**anon-WO0172774.58, LD47970p in Drosophila melanogaster**

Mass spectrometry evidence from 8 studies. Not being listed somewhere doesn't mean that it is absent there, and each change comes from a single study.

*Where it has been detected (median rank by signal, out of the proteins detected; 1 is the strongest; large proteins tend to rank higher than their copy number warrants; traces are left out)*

larva	#220 of 5000 (1 study)
prepupa	#250 of 6900 (1 study)
embryo	#1000 of 1600 (1 study)
S2R+ cells	#2200 of 4200 (1 study)
head	#3200 of 5300 (1 study)
testis	#3400 of 5700 (1 study)

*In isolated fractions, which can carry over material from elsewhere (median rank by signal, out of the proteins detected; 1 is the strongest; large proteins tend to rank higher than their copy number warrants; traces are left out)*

L2-4 cells, final pellet	#240 of 3300 (1 study)
L2-4 cells, cytoplasm	#810 of 3300 (1 study)
L2-4 cells, chromatin	#910 of 3400 (1 study)
L2-4 cells, membranes	#1100 of 3900 (1 study)

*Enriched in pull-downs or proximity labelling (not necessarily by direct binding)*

Golgi Mgat2-TurboID vs lacZ without TurboID [NeutrAvidin pull-downs of biotinylated proteins from fat body of non-ablated Drosophila melanogaster larvae, sampled at the 0 h time point]: quantified only in Golgi Mgat2-TurboID (n=3)
cytosolic V5-TurboID vs lacZ without TurboID [NeutrAvidin pull-downs of biotinylated proteins from fat body of non-ablated Drosophila melanogaster larvae, sampled at the 0 h time point]: quantified only in cytosolic V5-TurboID (n=3)
formaldehyde crosslinked vs non-crosslinked [oligo-dT polyA+ RNA pull-downs from Drosophila S2 cells]: 11× (n=3)